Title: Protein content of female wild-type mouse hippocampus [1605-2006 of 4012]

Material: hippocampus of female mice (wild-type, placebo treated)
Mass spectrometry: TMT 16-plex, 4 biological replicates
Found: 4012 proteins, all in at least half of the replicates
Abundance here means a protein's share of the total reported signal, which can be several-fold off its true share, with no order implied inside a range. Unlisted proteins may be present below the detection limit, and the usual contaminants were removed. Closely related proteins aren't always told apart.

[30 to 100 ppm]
Gene name	Protein
Aacs	Acetoacetyl-CoA synthetase
Ablim1	Actin-binding LIM protein 1
Acaa1a	3-ketoacyl-CoA thiolase A, peroxisomal
Acaca	Acetyl-CoA carboxylase 1
Acad8	Isobutyryl-CoA dehydrogenase, mitochondrial
Acadm	Medium-chain specific acyl-CoA dehydrogenase, mitochondrial
Acadsb	Short/branched chain specific acyl-CoA dehydrogenase, mitochondrial
Acap2	Arf-GAP with coiled-coil, ANK repeat and PH domain-containing protein 2
Acot2	Acyl-coenzyme A thioesterase 2, mitochondrial
Actr1b	Beta-centractin
Adam10	Disintegrin and metalloproteinase domain-containing protein 10
Adcy2	Adenylate cyclase type 2
Adgrl1	Adhesion G protein-coupled receptor L1
Adprs	ADP-ribosylhydrolase ARH3
Adss1	Adenylosuccinate synthetase isozyme 1
Afdn	Afadin
Agap3	Arf-GAP with GTPase, ANK repeat and PH domain-containing protein 3
Ahcyl2	Putative adenosylhomocysteinase 3
Aimp1	Aminoacyl tRNA synthase complex-interacting multifunctional protein 1
Ak2	Adenylate kinase 2, mitochondrial
Akap5	A-kinase anchor protein 5
Akr1b8	Aldose reductase-related protein 2
Ankfy1	Rabankyrin-5
Ankmy2	Ankyrin repeat and MYND domain-containing protein 2
Anxa3	Annexin A3
Apbb1	Amyloid beta precursor protein binding family B member 1
Aplp1	Amyloid beta precursor like protein 1
Arcn1	Coatomer subunit delta
Arhgef12	Rho guanine nucleotide exchange factor 12
Arl1	ADP-ribosylation factor-like protein 1
Arl2	ADP-ribosylation factor-like protein 2
Arl8a	ADP-ribosylation factor-like protein 8A
Arl8b	ADP-ribosylation factor-like protein 8B
Asap2	Arf-GAP with SH3 domain, ANK repeat and PH domain-containing protein 2
Atad1	Outer mitochondrial transmembrane helix translocase
Atat1	Alpha-tubulin N-acetyltransferase 1
Atcay	Caytaxin
Atg5	Autophagy protein 5
Atp5mk	ATP synthase F(0) complex subunit k, mitochondrial
Atxn2l	Ataxin-2-like protein
Bag6	Large proline-rich protein BAG6
Bcap31	B-cell receptor-associated protein 31
Bcr	Breakpoint cluster region protein
Bles03	UPF0696 protein C11orf68 homolog
Bltp3b	Bridge-like lipid transfer protein family member 3B
Blvrb	Flavin reductase (NADPH)
Btbd17	BTB/POZ domain-containing protein 17
C1qa	Complement C1q subcomponent subunit A
C4b	Complement C4-B
Cacnb1	Voltage-dependent L-type calcium channel subunit beta-1
Cacnb4	Voltage-dependent L-type calcium channel subunit beta-4
Cadps2	Calcium-dependent secretion activator 2
Camsap2	Calmodulin-regulated spectrin-associated protein 2
Caprin1	Caprin-1
Capza1	F-actin-capping protein subunit alpha-1
Carm1	Histone-arginine methyltransferase CARM1
Cars1	Cysteine--tRNA ligase, cytoplasmic
Ccdc6	Coiled-coil domain-containing protein 6
Cck	Cholecystokinin
Ccz1	Vacuolar fusion protein CCZ1 homolog
Cd82	CD82 antigen
Cd9	CD9 antigen
Cdc42bpa	Serine/threonine-protein kinase MRCK alpha
Cdc42bpb	Serine/threonine-protein kinase MRCK beta
Cdh2	Cadherin-2
Cdipt	CDP-diacylglycerol--inositol 3-phosphatidyltransferase
Celf4	CUGBP Elav-like family member 4
Cenpv	Centromere protein V
Chl1	Neural cell adhesion molecule L1-like protein
Chmp4b	Charged multivesicular body protein 4b
Chmp7	Charged multivesicular body protein 7
Chordc1	Cysteine and histidine-rich domain-containing protein 1
Cirbp	Cold-inducible RNA-binding protein
Clmn	Calmin
Clpp	ATP-dependent Clp protease proteolytic subunit, mitochondrial
Clybl	Citramalyl-CoA lyase, mitochondrial
Cntfr	Ciliary neurotrophic factor receptor subunit alpha
Cntn2	Contactin-2
Col4a1	Collagen alpha-1(IV) chain
Col4a2	Collagen alpha-2(IV) chain
Comt	Catechol O-methyltransferase
Copg2	Coatomer subunit gamma-2
Cops7a	COP9 signalosome complex subunit 7a
Coq5	2-methoxy-6-polyprenyl-1,4-benzoquinol methylase, mitochondrial
Coq6	Ubiquinone biosynthesis monooxygenase COQ6, mitochondrial
Coro2a	Coronin-2A
Cpne2	Copine-2
Cpt2	Carnitine O-palmitoyltransferase 2, mitochondrial
Cryl1	Lambda-crystallin homolog
Cryzl1	Quinone oxidoreductase-like protein 1
Csnk1g3	Casein kinase I isoform gamma-3
Csnk2a2	Casein kinase II subunit alpha'
Cyb5a	Cytochrome b5
Czib	CXXC motif containing zinc binding protein
Dap3	Small ribosomal subunit protein mS29
Dcakd	Dephospho-CoA kinase domain-containing protein
Dclk2	Serine/threonine-protein kinase DCLK2
Dcps	m7GpppX diphosphatase
Dctn3	Dynactin subunit 3
Dcun1d1	DCN1-like protein 1
Dek	Protein DEK
Dhrs7b	Dehydrogenase/reductase SDR family member 7B
Dip2a	Disco-interacting protein 2 homolog A
Dmd	Dystrophin
Dnajb11	DnaJ homolog subfamily B member 11
Dnajb4	DnaJ homolog subfamily B member 4
Dnm2	Dynamin-2
Dync1i1	Cytoplasmic dynein 1 intermediate chain 1
Echdc1	Ethylmalonyl-CoA decarboxylase
Eea1	Early endosome antigen 1
Eef1e1	Eukaryotic translation elongation factor 1 epsilon-1
Eftud2	116 kDa U5 small nuclear ribonucleoprotein component
Eif2s3x	Eukaryotic translation initiation factor 2 subunit 3, X-linked
Eif3d	Eukaryotic translation initiation factor 3 subunit D
Eif3i	Eukaryotic translation initiation factor 3 subunit I
Eif3k	Eukaryotic translation initiation factor 3 subunit K
Eif4a3	Eukaryotic initiation factor 4A-III
Eif4b	Eukaryotic translation initiation factor 4B
Elp3	Elongator complex protein 3
Eml2	Echinoderm microtubule-associated protein-like 2
Ensa	Alpha-endosulfine
Erbin	Erbin
Exoc3	Exocyst complex component 3
Exoc7	Exocyst complex component 7
Fabp7	Fatty acid-binding protein, brain
Fah	Fumarylacetoacetase
Fbl	rRNA 2'-O-methyltransferase fibrillarin
Fbxo21	F-box only protein 21
Fbxo41	F-box only protein 41
Fermt2	Fermitin family homolog 2
Fgf12	Fibroblast growth factor 12
Fkbp2	Peptidyl-prolyl cis-trans isomerase FKBP2
Flna	Filamin-A
Flnb	Filamin-B
Fsd1	Fibronectin type III and SPRY domain-containing protein 1
Fubp1	Far upstream element-binding protein 1
Fxr1	RNA-binding protein FXR1
Gabrg2	Gamma-aminobutyric acid receptor subunit gamma-2
Gak	Cyclin-G-associated kinase
Gamt	Guanidinoacetate N-methyltransferase
Gapvd1	GTPase-activating protein and VPS9 domain-containing protein 1
Gatd1	Glutamine amidotransferase-like class 1 domain-containing protein 1
Gcdh	Glutaryl-CoA dehydrogenase, mitochondrial
Gfm1	Elongation factor G, mitochondrial
Gltp	Glycolipid transfer protein
Gmppb	Mannose-1-phosphate guanylyltransferase catalytic subunit beta
Gmpr	GMP reductase 1
Gng13	Guanine nucleotide-binding protein G(I)/G(S)/G(O) subunit gamma-13
Gng3	Guanine nucleotide-binding protein G(I)/G(S)/G(O) subunit gamma-3
Gng7	Guanine nucleotide-binding protein G(I)/G(S)/G(O) subunit gamma-7
Gnpda1	Glucosamine-6-phosphate deaminase 1
Gpx1	Glutathione peroxidase 1
Gramd1b	Protein Aster-B
Gss	Glutathione synthetase
Hadh	Hydroxyacyl-coenzyme A dehydrogenase, mitochondrial
Hagh	Hydroxyacylglutathione hydrolase, mitochondrial
Hapln2	Hyaluronan and proteoglycan link protein 2
Hexa	Beta-hexosaminidase subunit alpha
Hint3	Adenosine 5'-monophosphoramidase HINT3
Hook3	Protein Hook homolog 3
Hsbp1	Heat shock factor-binding protein 1
Hsd17b11	Estradiol 17-beta-dehydrogenase 11
Hsd17b8	(3R)-3-hydroxyacyl-CoA dehydrogenase
Htra1	Serine protease HTRA1
Hycc2	Hyccin 2
Ilf3	Interleukin enhancer-binding factor 3
Inpp4a	Inositol polyphosphate-4-phosphatase type I A
Ipo4	Importin-4
Ipo9	Importin-9
Itm2b	Integral membrane protein 2B
Itm2c	Integral membrane protein 2C
Kcna1	Potassium voltage-gated channel subfamily A member 1
Kctd16	BTB/POZ domain-containing protein KCTD16
Khdrbs3	KH domain-containing, RNA-binding, signal transduction-associated protein 3
Kiaa1549	UPF0606 protein KIAA1549
Kif5b	Kinesin-1 heavy chain
Kifap3	Kinesin-associated protein 3
Klc1	Kinesin light chain 1
Kpna3	Importin subunit alpha-4
Kpna4	Importin subunit alpha-3
Kras	GTPase KRas
Kyat1	Kynurenine--oxoglutarate transaminase 1
Lactb	Serine beta-lactamase-like protein LACTB, mitochondrial
Lingo1	Leucine-rich repeat and immunoglobulin-like domain-containing nogo receptor-interacting protein 1
Llgl1	Lethal(2) giant larvae protein homolog 1
Lmtk3	Serine/threonine-protein kinase LMTK3
Lrrc57	Leucine-rich repeat-containing protein 57
Lsm12	Protein LSM12
Lypla1	Acyl-protein thioesterase 1
Macrod1	ADP-ribose glycohydrolase MACROD1
Map1lc3b	Microtubule-associated protein 1 light chain 3 beta
Map6d1	MAP6 domain-containing protein 1
Mapk10	Mitogen-activated protein kinase 10
Mapk8ip3	C-Jun-amino-terminal kinase-interacting protein 3
Mapre1	Microtubule-associated protein RP/EB family member 1
Mccc1	Methylcrotonoyl-CoA carboxylase subunit alpha, mitochondrial
Mccc2	Methylcrotonoyl-CoA carboxylase beta chain, mitochondrial
Mdp1	Magnesium-dependent phosphatase 1
Me2	NAD-dependent malic enzyme, mitochondrial
Memo1	Protein MEMO1
Mgst3	Glutathione S-transferase 3, mitochondrial
Micu1	Calcium uptake protein 1, mitochondrial
Micu3	Calcium uptake protein 3, mitochondrial
Mlf2	Myeloid leukemia factor 2
Mob4	MOB-like protein phocein
Mogs	Mannosyl-oligosaccharide glucosidase
Mpc1	Mitochondrial pyruvate carrier 1
Mpp3	MAGUK p55 subfamily member 3
Mrpl10	Large ribosomal subunit protein uL10m
Mrpl38	Large ribosomal subunit protein mL38
mt-Nd2	NADH-ubiquinone oxidoreductase chain 2
Mtcl3	Microtubule cross-linking factor 3
Myh11	Myosin-11
Nadk2	NAD kinase 2, mitochondrial
Nae1	NEDD8-activating enzyme E1 regulatory subunit
Nagk	N-acetyl-D-glucosamine kinase
Ndufa3	NADH dehydrogenase [ubiquinone] 1 alpha subcomplex subunit 3
Ndufaf4	NADH dehydrogenase [ubiquinone] 1 alpha subcomplex assembly factor 4
Nedd4	E3 ubiquitin-protein ligase NEDD4
Nedd8	Ubiquitin-like protein NEDD8
Neo1	Neogenin
Nid1	Nidogen-1
Nipsnap3b	Protein NipSnap homolog 3B
Nit1	Deaminated glutathione amidase
Nlgn3	Neuroligin-3
Nomo1	BOS complex subunit NOMO1
Nop58	Nucleolar protein 58
Nt5c3a	Cytosolic 5'-nucleotidase 3A
Nudc	Nuclear migration protein nudC
Nudt2	Bis(5'-nucleosyl)-tetraphosphatase [asymmetrical]
Numbl	Numb-like protein
Nup155	Nuclear pore complex protein Nup155
Osbpl1a	Oxysterol-binding protein-related protein 1
Pacs2	Phosphofurin acidic cluster sorting protein 2
Pafah1b3	Platelet-activating factor acetylhydrolase IB subunit alpha1
Pank4	4'-phosphopantetheine phosphatase
Pck2	Phosphoenolpyruvate carboxykinase [GTP], mitochondrial
Pcyt2	Ethanolamine-phosphate cytidylyltransferase
Pde8b	High affinity cAMP-specific and IBMX-insensitive 3',5'-cyclic phosphodiesterase 8B
Pdk1	[Pyruvate dehydrogenase (acetyl-transferring)] kinase isozyme 1, mitochondrial
Pdp1	[Pyruvate dehydrogenase [acetyl-transferring]]-phosphatase 1, mitochondrial
Pef1	Peflin
Pepd	Xaa-Pro dipeptidase
Pfas	Phosphoribosylformylglycinamidine synthase
Pfdn2	Prefoldin subunit 2
Pfdn6	Prefoldin subunit 6
Pgam2	Phosphoglycerate mutase 2
Phactr1	Phosphatase and actin regulator 1
Phpt1	14 kDa phosphohistidine phosphatase
Pik3c2a	Phosphatidylinositol 4-phosphate 3-kinase C2 domain-containing subunit alpha
Pik3c3	Phosphatidylinositol 3-kinase catalytic subunit type 3
Pin1	Peptidyl-prolyl cis-trans isomerase NIMA-interacting 1
Plaa	Phospholipase A-2-activating protein
Plch2	1-phosphatidylinositol 4,5-bisphosphate phosphodiesterase eta-2
Pnn	Pinin
Pnpt1	Polyribonucleotide nucleotidyltransferase 1, mitochondrial
Ppif	Peptidyl-prolyl cis-trans isomerase F, mitochondrial
Ppm1a	Protein phosphatase 1A
Ppm1f	Protein phosphatase 1F
Ppp1ca	Serine/threonine-protein phosphatase PP1-alpha catalytic subunit
Ppp1r2	Protein phosphatase inhibitor 2
Prdx4	Peroxiredoxin-4
Prepl	Prolyl endopeptidase-like
Prex1	Phosphatidylinositol 3,4,5-trisphosphate-dependent Rac exchanger 1 protein
Prkaa1	5'-AMP-activated protein kinase catalytic subunit alpha-1
Prkab2	5'-AMP-activated protein kinase subunit beta-2
Prkacb	cAMP-dependent protein kinase catalytic subunit beta
Prmt8	Protein arginine N-methyltransferase 8
Prps2	Ribose-phosphate pyrophosphokinase 2
Prune1	Exopolyphosphatase PRUNE1
Psmb6	Proteasome subunit beta type-6
Psmd8	26S proteasome non-ATPase regulatory subunit 8
Pspc1	Paraspeckle component 1
Ptges2	Prostaglandin E synthase 2
Ptgr2	Prostaglandin reductase 2
Ptpmt1	Phosphatidylglycerophosphatase and protein-tyrosine phosphatase 1
Ptpn9	Tyrosine-protein phosphatase non-receptor type 9
Ptprn2	Receptor-type tyrosine-protein phosphatase N2
Qki	KH domain-containing RNA-binding protein QKI
Rab21	Ras-related protein Rab-21
Rab31	Ras-related protein Rab-31
Rab39b	Ras-related protein Rab-39B
Rab9b	Ras-related protein Rab-9B
Rabggtb	Geranylgeranyl transferase type-2 subunit beta
Ralgapb	Ral GTPase-activating protein subunit beta
Rapgef4	Rap guanine nucleotide exchange factor 4
Rars2	Probable arginine--tRNA ligase, mitochondrial
Rasgrf2	Ras-specific guanine nucleotide-releasing factor 2
Rbm8a	RNA-binding protein 8A
Rgs14	Regulator of G-protein signaling 14
Rgs7bp	Regulator of G-protein signaling 7-binding protein
Rmdn3	Regulator of microtubule dynamics protein 3
Rnf141	RING finger protein 141
Rock1	Rho-associated protein kinase 1
Rpl22	Large ribosomal subunit protein eL22
Rpl27	Large ribosomal subunit protein eL27
Rpl35a	Large ribosomal subunit protein eL33
Rpn2	Dolichyl-diphosphooligosaccharide--protein glycosyltransferase subunit 2
Rps20	Small ribosomal subunit protein uS10
Rps28	Small ribosomal subunit protein eS28
Rragc	Ras-related GTP-binding protein C
Rras	Ras-related protein R-Ras
Ruvbl2	RuvB-like 2
Rwdd1	RWD domain-containing protein 1
S100a1	Protein S100-A1
Sap18	Histone deacetylase complex subunit SAP18
Sarnp	SAP domain-containing ribonucleoprotein
Scarb2	Lysosome membrane protein 2
Scfd1	Sec1 family domain-containing protein 1
Scrn3	Secernin-3
Sec23ip	SEC23-interacting protein
Sephs1	Selenide, water dikinase 1
Serpine2	Glia-derived nexin
Sez6l2	Seizure 6-like protein 2
Sf1	Splicing factor 1
Sf3a1	Splicing factor 3A subunit 1
Sf3b3	Splicing factor 3B subunit 3
Sgta	Small glutamine-rich tetratricopeptide repeat-containing protein alpha
Shisa7	Protein shisa-7
Sipa1l1	Signal-induced proliferation-associated 1-like protein 1
Slc25a46	Mitochondrial outer membrane protein SLC25A46
Slc27a1	Long-chain fatty acid transport protein 1
Slc39a12	Zinc transporter ZIP12
Slc39a6	Zinc transporter ZIP6
Slc44a2	Choline transporter-like protein 2
Slc7a11	Cystine/glutamate transporter
Slc7a14	Solute carrier family 7 member 14
Slc9a1	Sodium/hydrogen exchanger 1
Smap1	Stromal membrane-associated protein 1
Smap2	Stromal membrane-associated protein 2
Smdt1	Essential MCU regulator, mitochondrial
Smyd5	Protein-lysine N-trimethyltransferase SMYD5
Snap29	Synaptosomal-associated protein 29
Snrnp200	U5 small nuclear ribonucleoprotein 200 kDa helicase
Snrpd3	Small nuclear ribonucleoprotein Sm D3
Snrpe	Small nuclear ribonucleoprotein E
Snu13	NHP2-like protein 1
Snx27	Sorting nexin-27
Snx5	Sorting nexin-5
Sorbs2	Sorbin and SH3 domain-containing protein 2
Sord	Sorbitol dehydrogenase
Sparcl1	SPARC-like protein 1
Src	Proto-oncogene tyrosine-protein kinase Src
Sri	Sorcin
Srm	Spermidine synthase
Srp54	Signal recognition particle subunit SRP54
Ssr1	Translocon-associated protein subunit alpha
Stam	Signal transducing adapter molecule 1
Stat3	Signal transducer and activator of transcription 3
Stk24	Serine/threonine-protein kinase 24
Strip1	Striatin-interacting protein 1
Strn	Striatin
Strn4	Striatin-4
Stxbp3	Syntaxin-binding protein 3
Tbc1d10b	TBC1 domain family member 10B
Tbc1d24	TBC1 domain family member 24
Tcp11l1	T-complex protein 11-like protein 1
Thumpd1	THUMP domain-containing protein 1
Timm10	Mitochondrial import inner membrane translocase subunit Tim10
Timm13	Mitochondrial import inner membrane translocase subunit Tim13
Timm29	Mitochondrial import inner membrane translocase subunit Tim29
Timm50	Mitochondrial import inner membrane translocase subunit TIM50
Timm9	Mitochondrial import inner membrane translocase subunit Tim9
Tjp2	Tight junction protein 2
Tmem11	Transmembrane protein 11, mitochondrial
Tmem33	Transmembrane protein 33
Tmem43	Transmembrane protein 43
Tmx1	Thioredoxin-related transmembrane protein 1
Tmx2	Thioredoxin-related transmembrane protein 2
Tpd52l2	Tumor protein D54
Trap1	Heat shock protein 75 kDa, mitochondrial
Trappc5	Trafficking protein particle complex subunit 5
Trappc9	Trafficking protein particle complex subunit 9
Trnt1	CCA tRNA nucleotidyltransferase 1, mitochondrial
Tsfm	Elongation factor Ts, mitochondrial
Tsnax	Translin-associated protein X
Ttpal	Alpha-tocopherol transfer protein-like
Ttyh3	Protein tweety homolog 3
Tubb2b	Tubulin beta-2B chain
Txndc5	Thioredoxin domain-containing protein 5
Uba2	SUMO-activating enzyme subunit 2
Uba3	NEDD8-activating enzyme E1 catalytic subunit
Ube2d3	Ubiquitin-conjugating enzyme E2 D3
Ubxn6	UBX domain-containing protein 6
Ufd1	Ubiquitin recognition factor in ER-associated degradation protein 1
Uros	Uroporphyrinogen-III synthase
Usp24	Ubiquitin carboxyl-terminal hydrolase 24
Vamp1	Vesicle-associated membrane protein 1
Vcam1	Vascular cell adhesion protein 1
Vps18	Vacuolar protein sorting-associated protein 18 homolog
Vps25	Vacuolar protein-sorting-associated protein 25
Vps52	Vacuolar protein sorting-associated protein 52 homolog
Vwa5a	von Willebrand factor A domain-containing protein 5A
Wasl	Actin nucleation-promoting factor WASL
Wdr26	WD repeat-containing protein 26
Wdr48	WD repeat-containing protein 48
Wfs1	Wolframin
Xpo5	Exportin-5
Xpot	Exportin-T
Xxylt1	Xyloside xylosyltransferase 1
Zc2hc1a	Zinc finger C2HC domain-containing protein 1A
Zfyve1	Zinc finger FYVE domain-containing protein 1